## TG 17:1_36:3

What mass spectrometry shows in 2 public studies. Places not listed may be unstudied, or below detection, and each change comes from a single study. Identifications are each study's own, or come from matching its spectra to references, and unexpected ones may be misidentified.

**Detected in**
blood plasma (Homo sapiens) | 1 study
blood plasma (Mus musculus) | 1 study

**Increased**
long-chain triglyceride ketogenic diet vs control diet — plasma of mice bearing A375 human melanoma xenografts — 1.8-fold (n=11)
long-chain triglyceride ketogenic diet vs control diet — plasma of mice bearing WM3000 human melanoma xenografts — 2.3-fold (n=12)
LCT-MCT ketogenic diet vs control diet — plasma of mice bearing WM3000 human melanoma xenografts — 2.1-fold (n=12)
long-chain triglyceride ketogenic diet vs control diet — plasma of mice bearing WM47 human melanoma xenografts — 2-fold (n=7)